Pseudomonas aeruginosa Peptidoglycan D,D-transpeptidase FtsI (ftsI)

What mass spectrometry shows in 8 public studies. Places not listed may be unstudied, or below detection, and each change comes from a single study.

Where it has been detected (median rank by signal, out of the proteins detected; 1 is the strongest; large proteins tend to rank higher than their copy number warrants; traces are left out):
  cultured cells (Pseudomonas aeruginosa with Pseudomonas phage WCHPA-P1)  rank 550 of 3400 (1 study)
  cultured cells (Pseudomonas aeruginosa with Pseudomonas phage phiKZ)  rank 710 of 3300 (1 study)
  cultured cells  rank 1500 of 3300 (7 studies, 680 to 2100)

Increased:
  carbenicillin (4 h) vs untreated 4 h control [Pseudomonas aeruginosa clinical isolate LESB58 grown in cation-adjusted Mueller-Hinton broth]: 4.5x (n=4)
  piperacillin (4 h) vs untreated 4 h control [Pseudomonas aeruginosa clinical isolate LESB58 grown in cation-adjusted Mueller-Hinton broth]: 1.7x (n=4)
  carbenicillin (4 h) vs untreated 4 h control [Pseudomonas aeruginosa clinical isolate LESlike1 grown in cation-adjusted Mueller-Hinton broth]: 2.2x (n=4)
  oxaborole-resistant mutant 11 vs wild type [Pseudomonas aeruginosa cultured in LB medium to early stationary phase]: 1.7x (n=4)
  nutrient-replete growth vs 48 h nitrogen starvation [Pseudomonas aeruginosa UCBPP-PA14 cells in MOPS minimal medium]: 2x (n=4)